sparc – SPARC, Danio rerio

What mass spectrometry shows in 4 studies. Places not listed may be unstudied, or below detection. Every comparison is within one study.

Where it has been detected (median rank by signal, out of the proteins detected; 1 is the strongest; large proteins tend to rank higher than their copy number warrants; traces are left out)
endothelial cells | rank 670 of 2000 (1 study)
larval trunk | rank 1500 of 5700 (1 study)
embryo | rank 5200 of 7700 (1 study)

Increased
zebrafish PAC2 embryonic cell line cultured cells; day 14 (stationary phase) vs day 8 (exponential phase): 5.5× (n=4)